Homo sapiens Protein MON2 homolog (MON2) [Q7Z3U7] (entries 1 to 202 of 606)

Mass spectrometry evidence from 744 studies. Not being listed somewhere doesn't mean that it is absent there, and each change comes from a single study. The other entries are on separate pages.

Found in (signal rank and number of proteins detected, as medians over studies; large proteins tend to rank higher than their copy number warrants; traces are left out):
- NCI-H929 cells  rank 640 of 8500 (1 study)
- SK-BR-3 cells  rank 600 of 5600 (1 study)
- MDA-MB-231-LM2 cells  rank 610 of 5600 (1 study)
- HFFF2 cells (Homo sapiens with Human betaherpesvirus 5)  rank 670 of 6800 (1 study)
- synovial membrane  rank 720 of 7000 (1 study)
- BLM cells  rank 810 of 7700 (1 study)
- fibroblasts (Homo sapiens with Murine respirovirus)  rank 800 of 7300 (1 study)
- MCF7 and T47D cells  rank 810 of 7400 (1 study)
- LM2 cells  rank 840 of 7400 (1 study)
- JJN-3 cells  rank 960 of 8400 (1 study)
- THP-1 macrophages (Homo sapiens with Vaccinia virus)  rank 900 of 7200 (1 study)
- brain organoids (Homo sapiens with Oropouche virus)  rank 770 of 5200 (1 study)
- HCCLM3 cells  rank 890 of 5800 (1 study)
- SK-MEL-147 cells  rank 1100 of 8000 (1 study)
- HFFF2 cells  rank 1000 of 6700 (1 study)
- THP-1 macrophages  rank 920 of 5600 (3 studies, 830 to 3400)
- 143B cells  rank 830 of 4500 (1 study)
- osteoblasts  rank 1100 of 7100 (1 study)
- NCI-H1568 cells  rank 1100 of 7200 (1 study)
- TIG-3 cells  rank 1100 of 6700 (1 study)
- testis  rank 1000 of 5700 (1 study)
- white matter  rank 1100 of 6900 (1 study)
- A549-hACE2 cells (Homo sapiens with Severe acute respiratory syndrome coronavirus 2)  rank 1100 of 6700 (1 study)
- A549-hACE2 cells  rank 1200 of 6700 (1 study)
- NCI-H660 cells  rank 1400 of 9500 (1 study)
- 22Rv1 cells  rank 1100 of 6300 (4 studies, 960 to 2400)
- mesangial cells  rank 1200 of 6800 (1 study)
- A549 cells (Homo sapiens with Simian adenovirus Y25 with Severe acute respiratory syndrome coronavirus 2)  rank 1200 of 6400 (1 study)
- urothelial cells  rank 1400 of 7500 (1 study)
- bone marrow plasma cells  rank 1200 of 5900 (1 study)
- SaOS-2 cells  rank 1200 of 5400 (2 studies, 980 to 1400)
- kidney tubular epithelial cells  rank 1600 of 9200 (1 study)
- D283 Med cells  rank 1600 of 9600 (1 study)
- urothelial cells (Homo sapiens with BK polyomavirus)  rank 1400 of 7500 (1 study)
- Ewing sarcoma cells  rank 1400 of 7300 (1 study)
- Ewing sarcoma xenograft tumors (Homo sapiens with Mus musculus)  rank 1300 of 5600 (1 study)
- iPSC-derived neuronal cells  rank 1500 of 7600 (1 study)
- osteosarcoma cells  rank 1400 of 7100 (1 study)
- A-498 cells  rank 1500 of 7400 (1 study)
- NCI-H1975 cells  rank 1500 of 7900 (1 study)
- 1BR3-hTERT cells  rank 1500 of 7400 (1 study)
- organotypic epidermis  rank 1400 of 6700 (1 study)
- foreskin fibroblasts  rank 1500 of 7200 (1 study)
- Panc 10.05 cells  rank 1300 of 5500 (1 study)
- renal proximal tubular epithelial cells  rank 1600 of 7500 (1 study)
- A549 cells (Homo sapiens with Influenza B virus)  rank 1300 of 5300 (1 study)
- renal proximal tubular epithelial cells (Homo sapiens with BK polyomavirus)  rank 1600 of 7500 (1 study)
- iPSC-derived astrocytes (Homo sapiens with JC polyomavirus)  rank 1600 of 7600 (1 study)
- cervical squamous cell carcinoma cells  rank 1500 of 6300 (1 study)
- pleura  rank 1400 of 5500 (1 study)
- iPSC-derived neural cells  rank 1700 of 8300 (1 study)
- NALM-6 cells  rank 1700 of 8100 (1 study)
- giant cell tumor of bone cells  rank 1600 of 7000 (1 study)
- HFFF-TERT fibroblasts (Homo sapiens with Human betaherpesvirus 5)  rank 1600 of 7000 (2 studies, 1500 to 1700)
- BJ fibroblasts  rank 970 of 2500 (1 study)
- bone marrow mesenchymal stem cells  rank 1400 of 5500 (2 studies, 1100 to 1800)
- kidney cortex  rank 1600 of 6200 (1 study)
- Huh7 cells (Homo sapiens with MERS coronavirus)  rank 1700 of 6900 (1 study)
- HPAC cells  rank 1600 of 6100 (1 study)
- LNCaP AI cells  rank 1600 of 6700 (1 study)
- perirhinal cortex  rank 1400 of 4900 (1 study)
- hTERT RPE-1 cells  rank 1800 of 7800 (2 studies, 1500 to 2100)
- glioma stem cells  rank 1700 of 7000 (3 studies, 850 to 2400)
- RERF-LC-KJ cells  rank 1200 of 3300 (1 study)
- HFFF-TERT fibroblasts (Homo sapiens with Vaccinia virus)  rank 1700 of 6900 (2 studies, 1400 to 2100)
- LNCaP cells  rank 1700 of 6300 (5 studies, 1100 to 3200)
- HFFF-TERT fibroblasts  rank 1700 of 6900 (2 studies, 1400 to 2100)
- BT-549 cells  rank 1800 of 7000 (3 studies, 1700 to 2600)
- soleus muscle  rank 1600 of 5800 (1 study)
- BJ-5ta cells  rank 1700 of 6400 (1 study)
- VCaP cells  rank 1700 of 6300 (2 studies, 1500 to 1900)
- K029A cells  rank 1700 of 6600 (1 study)
- iPSC-derived retinal pigment epithelium  rank 1900 of 7600 (1 study)
- OCI-Ly1 cells  rank 1900 of 7900 (1 study)
- placenta barrier model  rank 1800 of 7000 (1 study)
- intestine  rank 1100 of 2600 (1 study)
- pancreatic islets  rank 1700 of 5800 (2 studies, 1600 to 1700)
- lentoid bodies  rank 2100 of 8700 (1 study)
- COR-L24 cells  rank 2000 of 8500 (1 study)
- low-grade serous ovarian cancer cells  rank 1300 of 3400 (1 study)
- liver sinusoidal endothelial cells  rank 1900 of 6800 (1 study)
- Merkel cell carcinoma xenograft tumor (Homo sapiens with Mus musculus)  rank 2400 of 11000 (1 study)
- Hep3B2.1-7 cells  rank 1900 of 6600 (1 study)
- exocrine pancreas parenchyma  rank 1800 of 5900 (1 study)
- hepatic stellate cells  rank 1900 of 6400 (1 study)
- exocrine pancreas  rank 1900 of 6700 (1 study)
- MNT-1 cells  rank 1800 of 5800 (2 studies, 1300 to 2200)
- iPSC-derived cortical neurons  rank 1700 of 5500 (2 studies, 1100 to 2400)
- synovial fibroblasts  rank 1800 of 6000 (1 study)
- tumor pericytes  rank 1800 of 5600 (1 study)
- cultured breast cell line  rank 2000 of 6900 (1 study)
- MEL202 R625G-DEG cells  rank 2100 of 7900 (1 study)
- cancer-associated fibroblasts  rank 1900 of 6700 (2 studies, 1400 to 2500)
- T47D cells  rank 1700 of 5200 (6 studies, 250 to 2500)
- ovarian clear cell carcinoma cells  rank 1900 of 6100 (1 study)
- kidney tubulointerstitium  rank 2000 of 6800 (1 study)
- HEK293 Flp-In cells  rank 2200 of 8400 (1 study)
- SK-OV-3 cells  rank 1700 of 4800 (3 studies, 1500 to 1900)
- myotubes  rank 1700 of 4800 (1 study)
- GAMG cells  rank 2000 of 7000 (2 studies, 1700 to 2400)
- HAP1 cells  rank 2000 of 7100 (11 studies, middle half 1700 to 2700)
- sperm  rank 1600 of 4500 (6 studies, 850 to 3000)
- nasal mucosa  rank 1500 of 4000 (1 study)
- pericytes  rank 2000 of 6500 (1 study)
- UM-UC-3 cells  rank 1600 of 4100 (2 studies, 1100 to 2000)
- cultured cancer cells  rank 2300 of 8300 (1 study)
- LGG275 astrocytoma cells  rank 1800 of 5300 (1 study)
- RD cells  rank 2200 of 7700 (2 studies, 2100 to 2300)
- TT cells  rank 2300 of 8100 (1 study)
- bladder cancer cell lines  rank 1800 of 4900 (1 study)
- cytotrophoblast progenitor cells  rank 1400 of 2900 (1 study)
- bone marrow mesenchymal stromal cells  rank 1900 of 5800 (1 study)
- Huh7 cells (Homo sapiens with SARS coronavirus)  rank 2000 of 6500 (1 study)
- articular chondrocytes  rank 2200 of 7200 (1 study)
- prefrontal cortex  rank 2400 of 8500 (1 study)
- 1321N1 cells  rank 2700 of 11000 (1 study)
- SUM159PT cells  rank 2000 of 6000 (4 studies, 520 to 3200)
- CHME3 cells  rank 1600 of 3800 (1 study)
- SNU-423 cells  rank 2100 of 6600 (1 study)
- fibroblasts (Homo sapiens with human cytomegalovirus)  rank 2100 of 6600 (1 study)
- LS1034 cells  rank 2300 of 7900 (1 study)
- A549 cells (Homo sapiens with Influenza A virus)  rank 2200 of 7100 (4 studies, 1500 to 3100)
- HFF-1 cells (Homo sapiens with Human betaherpesvirus 5)  rank 1900 of 5100 (1 study)
- pancreas  rank 2100 of 6200 (3 studies, 2000 to 2800)
- esophagus  rank 2100 of 5900 (2 studies, 1900 to 2300)
- melanoma  rank 2300 of 7400 (2 studies, 2200 to 2400)
- T24 cells  rank 2400 of 7700 (2 studies)
- Caco-2 cells  rank 2200 of 6800 (3 studies, 1700 to 2900)
- hippocampal graft (Homo sapiens with Mus musculus)  rank 2400 of 7600 (1 study)
- mesenchymal stem cells  rank 2100 of 6300 (3 studies, 680 to 3100)
- TEX cells  rank 2200 of 6800 (1 study)
- MCF-7 cells  rank 2200 of 6400 (19 studies, middle half 1500 to 2500)
- OECM-1 cells  rank 2200 of 6700 (1 study)
- A549 cells (Homo sapiens with Human adenovirus C serotype 5)  rank 2000 of 5600 (1 study)
- HFFF-TERT fibroblasts (Homo sapiens with human cytomegalovirus)  rank 2100 of 5800 (1 study)
- lymphoma cell lines  rank 2600 of 9100 (1 study)
- dermal microvascular endothelial cells  rank 2200 of 6700 (2 studies, 2000 to 2500)
- Hs 578T cells  rank 2100 of 5600 (2 studies, 1800 to 2400)
- dentate gyrus  rank 1900 of 4900 (1 study)
- SW1990 cells  rank 2300 of 7000 (1 study)
- hepatic progenitor cells  rank 1600 of 3400 (1 study)
- midbrain organoids  rank 2200 of 6300 (1 study)
- PNT1A cells  rank 2000 of 5300 (1 study)
- Huh7 cells (Homo sapiens with Severe acute respiratory syndrome coronavirus 2)  rank 2500 of 7600 (1 study)
- 293T cells  rank 2500 of 7600 (1 study)
- medulloblastoma tumor  rank 2600 of 8300 (1 study)
- A549 cells  rank 2300 of 6700 (22 studies, middle half 1800 to 2600)
- A2780 cells  rank 2400 of 7300 (3 studies, 570 to 3000)
- H441 cells  rank 2500 of 7700 (2 studies, 2200 to 2800)
- substantia nigra  rank 2100 of 5200 (1 study)
- WaGa cells (Homo sapiens with Merkel cell polyomavirus)  rank 1800 of 4200 (1 study)
- PC-3 cells  rank 2200 of 5800 (10 studies, middle half 1800 to 2800)
- Flp-In 293 cells  rank 2500 of 7700 (1 study)
- mammary epithelial and breast cancer cell lines  rank 1900 of 4300 (1 study)
- HPNE cells  rank 2000 of 4900 (1 study)
- glioblastoma cells  rank 2400 of 7200 (3 studies, 2300 to 2800)
- 293T cells (Homo sapiens with Severe acute respiratory syndrome coronavirus 2)  rank 2500 of 7600 (1 study)
- U-87 MG cells  rank 2100 of 5200 (4 studies, 1600 to 4000)
- SKOV3-IP1 cells  rank 2300 of 6300 (1 study)
- Huh7 cells  rank 2500 of 7600 (7 studies, 1600 to 5100)
- blood platelets  rank 1700 of 3700 (2 studies, 1600 to 1900)
- KBM-7 cells  rank 2500 of 7500 (1 study)
- T-REx-293 cells  rank 2400 of 7100 (2 studies, 1900 to 3000)
- pancreatic stellate cells  rank 1900 of 4200 (1 study)
- cortical organoids  rank 2000 of 4900 (3 studies, 1700 to 2600)
- induced neurons  rank 2500 of 7600 (3 studies, 2500 to 3400)
- pericytes (Homo sapiens with Human immunodeficiency virus 1 with Severe acute respiratory syndrome coronavirus 2)  rank 2400 of 6500 (1 study)
- colon mucosa  rank 2000 of 4600 (2 studies, 1200 to 2700)
- cholangiocytes  rank 2500 of 7500 (1 study)
- peripheral blood mononuclear cells  rank 2300 of 6100 (4 studies, 2200 to 4400)
- KCNR cells  rank 2800 of 8700 (1 study)
- fibroblasts  rank 2500 of 7000 (4 studies, 820 to 3600)
- temporal cortex  rank 2100 of 4800 (2 studies, 1800 to 2300)
- Ishikawa cells  rank 2200 of 5400 (2 studies, 1600 to 2700)
- blood  rank 1700 of 3400 (1 study)
- triple-negative breast cancer cells  rank 1400 of 2300 (1 study)
- PSN1 cells  rank 2800 of 8900 (1 study)
- liver spheroids  rank 2300 of 5900 (1 study)
- MKL-1 cells (Homo sapiens with Merkel cell polyomavirus)  rank 1900 of 3900 (1 study)
- A673 cells  rank 2300 of 5900 (2 studies, 1600 to 3000)
- LS180 cells  rank 3100 of 11000 (1 study)
- Calu-3 cells (Homo sapiens with Severe acute respiratory syndrome coronavirus 2)  rank 2600 of 7400 (4 studies, 2300 to 3800)
- lung  rank 2600 of 7300 (4 studies, 1500 to 3900)
- OV81.2 cells  rank 2600 of 7200 (1 study)
- H1792 cells  rank 1600 of 2900 (1 study)
- JHOC-5 cells  rank 2500 of 6900 (2 studies, 2200 to 2900)
- UPMM3 cells  rank 1700 of 3200 (1 study)
- diffuse intrinsic pontine glioma cells  rank 1900 of 3800 (1 study)
- QBI-293 cells  rank 2600 of 7000 (1 study)
- MAST109 cells  rank 2900 of 8700 (1 study)
- pancreatic tumor  rank 2800 of 8200 (2 studies, 1800 to 3800)
- U-937 cells  rank 2400 of 6100 (4 studies, 1900 to 3100)
- ML-2 cells  rank 2400 of 5800 (1 study)
- MO3.13 cells  rank 1700 of 3200 (1 study)
- bone marrow stromal stem cells  rank 1900 of 3700 (1 study)
- A375 cells  rank 2400 of 6200 (9 studies, middle half 2300 to 3100)
- WM239A cells  rank 2600 of 7200 (1 study)
- Mast97 cells  rank 2900 of 8700 (1 study)
- Huh1 cells  rank 2400 of 5900 (2 studies, 1200 to 3600)
- SCC13 cells  rank 2100 of 4400 (1 study)
- HEK293 cells  rank 2600 of 6900 (33 studies, middle half 2100 to 3400)
- OE33 cells  rank 2300 of 5500 (1 study)